# Arabidopsis thaliana Cell division control protein 48 homolog E (CDC48E) [Q9LZF6]

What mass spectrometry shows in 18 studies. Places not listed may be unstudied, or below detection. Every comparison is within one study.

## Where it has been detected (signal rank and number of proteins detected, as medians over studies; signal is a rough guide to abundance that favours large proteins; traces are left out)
* root	rank 950 of 6200 (4 studies, 78 to 3000)
* mature pollen	rank 1100 of 3700 (1 study)
* seedling	rank 1900 of 5800 (7 studies, 240 to 3500)
* cell suspension culture	rank 1700 of 4800 (1 study)
* leaf	rank 2100 of 3600 (2 studies, 2000 to 2200)
* seed	rank 3600 of 7800 (1 study)

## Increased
* pNHP1 line vs wild type, in leaves of 28-day-old Arabidopsis thaliana plants: 2.5-fold (n=3)
* pNHP2 line vs wild type, in leaves of 28-day-old Arabidopsis thaliana plants: 2.7-fold (n=3)
* carbon starvation vs control with carbon, in Arabidopsis thaliana Col-0 plants: 2.4-fold (n=4)
* nitrogen starvation vs control with nitrogen, in Arabidopsis thaliana Col-0 plants: 1.5-fold (n=4)
* nitrogen starvation vs control with nitrogen, in atg5 knockout, in Arabidopsis thaliana plants: 2.5-fold (n=4)
* nitrogen starvation vs control with nitrogen, in atg7 knockout, in Arabidopsis thaliana plants: 2.3-fold (n=4)
* nitrogen starvation vs control with nitrogen, in atg8 nine-gene mutant, in Arabidopsis thaliana plants: 2.7-fold (n=4)

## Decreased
* 72 h white light vs 0 h (etiolated), in whole seedlings of Arabidopsis thaliana Col-0 grown 3 days in the dark: 1.6-fold (n=3)
* 96 h white light vs 0 h (etiolated), in whole seedlings of Arabidopsis thaliana Col-0 grown 3 days in the dark: 1.5-fold (n=3)